## Rps16 – Small ribosomal subunit protein uS9, Rattus norvegicus [P62250]

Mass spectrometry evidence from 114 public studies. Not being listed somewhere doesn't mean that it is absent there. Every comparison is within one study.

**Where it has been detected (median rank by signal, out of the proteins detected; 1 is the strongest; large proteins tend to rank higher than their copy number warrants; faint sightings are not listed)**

• oligodendrocyte precursor cells	rank 47 of 3400 (1 study)
• heart primordium	rank 74 of 7200 (1 study)
• Sertoli cells	rank 78 of 4400 (1 study)
• primitive heart tube	rank 100 of 7100 (1 study)
• submandibular gland	rank 85 of 4700 (1 study)
• spermatocytes	rank 100 of 4300 (1 study)
• spermatids	rank 110 of 4200 (1 study)
• INS-1E cells	rank 160 of 6300 (2 studies, 53 to 260)
• INS-1 832/13 cells	rank 120 of 3200 (1 study)
• thymus	rank 140 of 3800 (1 study)
• RCS cells	rank 130 of 3400 (1 study)
• cultured neuronal cells	rank 180 of 6300 (1 study)
• glomerulus	rank 230 of 6200 (1 study)
• prostate	rank 200 of 3900 (1 study)
• kidney tubules	rank 280 of 5900 (1 study)
• testis	rank 220 of 3000 (4 studies, 95 to 340)
• spleen	rank 220 of 2600 (1 study)
• liver	rank 260 of 3300 (12 studies, middle half 230 to 320)
• INS-1 cells	rank 340 of 5000 (1 study)
• lung	rank 350 of 5100 (3 studies, 260 to 360)
• PC12 cells	rank 300 of 3600 (3 studies, 220 to 360)
• NR8383 cells	rank 310 of 3700 (2 studies, 200 to 420)
• kidney	rank 360 of 4000 (6 studies, 200 to 760)
• atrial cardiomyocytes	rank 380 of 4400 (1 study)
• cerebral cortex	rank 360 of 3900 (1 study)
• astrocytes	rank 290 of 2200 (2 studies, 170 to 410)
• skeletal muscle	rank 310 of 2600 (2 studies, 290 to 330)
• bone marrow mesenchymal stromal cells	rank 530 of 7300 (1 study)
• primary hepatocytes	rank 300 of 2200 (1 study)
• ovary	rank 330 of 2400 (1 study)
• cortical neurons	rank 410 of 3300 (2 studies, 190 to 630)
• periodontal ligament	rank 180 of 600 (1 study)
• heart ventricle	rank 330 of 2100 (1 study)
• R28 cells	rank 490 of 4200 (1 study)
• C6 cells	rank 250 of 1100 (2 studies, 140 to 350)
• tendon	rank 110 of 220 (1 study)
• cardiac fibroblasts	rank 410 of 2800 (1 study)
• blood	rank 290 of 1400 (1 study)
• right atrium	rank 600 of 5700 (1 study)
• cardiomyocytes	rank 480 of 3500 (4 studies, 290 to 720)
• biotube graft	rank 320 of 1600 (1 study)
• left ventricle	rank 630 of 5400 (1 study)
• left atrium	rank 650 of 5600 (1 study)
• nucleus accumbens	rank 730 of 5900 (2 studies, 600 to 860)
• trigeminal ganglion	rank 670 of 4800 (1 study)
• cardiomyocyte-neuron co-culture	rank 520 of 2500 (1 study)
• right ventricle	rank 600 of 3200 (2 studies, 560 to 650)
• hippocampus	rank 730 of 4400 (9 studies, middle half 610 to 1300)
• brain	rank 610 of 3000 (8 studies, middle half 530 to 830)
• frontal cortex	rank 840 of 5800 (2 studies, 760 to 910)
• NR8383 macrophages	rank 400 of 1300 (1 study)
• cochlea	rank 520 of 2000 (1 study)
• heart	rank 550 of 2100 (14 studies, middle half 470 to 700)
• muscle	rank 470 of 1400 (1 study)
• heart left ventricle	rank 740 of 3300 (4 studies, 310 to 1500)
• tibialis anterior muscle	rank 330 of 640 (1 study)
• neurointermediate lobe of pituitary	rank 1200 of 7400 (2 studies, 1100 to 1300)
• spinal cord	rank 1000 of 5500 (4 studies, 590 to 4500)
• ependymal cells	rank 470 of 1100 (1 study)
• medial prefrontal cortex	rank 990 of 4500 (1 study)
• medial amygdala	rank 1000 of 4500 (1 study)
• colon	rank 660 of 1800 (1 study)
• bronchoalveolar lavage fluid	rank 520 of 1100 (1 study)
• lateral septum	rank 1000 of 3800 (1 study)
• neocortex	rank 1000 of 3300 (1 study)
• cerebrospinal fluid	rank 610 of 990 (1 study)
• spinal dorsal horn	rank 920 of 1700 (1 study)
• cerebellar white matter	rank 2800 of 4900 (1 study)
• cerebellum molecular layer	rank 3300 of 5100 (1 study)

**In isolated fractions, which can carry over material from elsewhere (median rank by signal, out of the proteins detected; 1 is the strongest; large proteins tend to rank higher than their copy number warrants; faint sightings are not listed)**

• liver, microsomes	rank 11 of 5400 (1 study)
• INS-1E cells, membranes	rank 24 of 9300 (1 study)
• INS-1E cells, nucleus	rank 45 of 9300 (1 study)
• INS-1E cells, cytoplasm	rank 150 of 6800 (1 study)
• PC12 cells, culture medium	rank 160 of 1900 (1 study)
• cultured neuronal cells, culture medium	rank 260 of 2900 (1 study)
• spermatids, manchette	rank 200 of 1700 (1 study)
• brain, synaptic vesicles	rank 340 of 3200 (1 study)
• hippocampus, synaptosomes	rank 340 of 2100 (1 study)
• BxPC-3 cells, extracellular vesicles (Homo sapiens with Rattus norvegicus)	rank 240 of 960 (1 study)
• right ventricle, mitochondria	rank 410 of 2500 (1 study)
• cardiomyocytes, membranes and myofilaments	rank 440 of 1500 (1 study)
• L6 myoblasts, membranes	rank 930 of 6200 (1 study)
• frontal cortex, synaptosomes	rank 1300 of 6700 (1 study)

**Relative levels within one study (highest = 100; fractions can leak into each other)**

• liver 100, testis 60, spleen 56, skeletal muscle 56, down to heart 31
• fractions of INS-1E cells: nucleus 100, membranes 61, whole 47, cytoplasm 31

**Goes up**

• myocardial infarction vs sham operation, 15 days after operation [heart tissue of rats]: 1.6-fold (n=3)

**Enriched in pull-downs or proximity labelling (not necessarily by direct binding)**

• AKAP2 immunoprecipitation vs control IgG [anti-AKAP2 immunoprecipitations from primary rat cardiac fibroblasts]: 2.5-fold (n=3)
• Lys63-ubiquitin pull-down vs control pull-down [pull-downs from primary rat cortical neuron cultures]: 20-fold (n=3)

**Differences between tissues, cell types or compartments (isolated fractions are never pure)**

• brain vs liver [Rattus norvegicus]: 1.9-fold lower (n=3)
• cytoplasm vs total lysate [Rattus norvegicus INS-1E cells]: 2-fold lower (n=3)
• nucleus vs total lysate [Rattus norvegicus INS-1E cells]: 1.9-fold higher (n=3)
• liver vs brain [Rattus norvegicus]: 2.6-fold higher (n=8, technical repeats)
• skeletal muscle vs liver, both fresh frozen [Rattus norvegicus]: 3.2-fold lower (n=4)
• skeletal muscle vs heart [Rattus norvegicus]: 2.1-fold higher (n=8, technical repeats)
• testis vs liver, both fresh frozen [Rattus norvegicus]: 1.9-fold lower (n=4)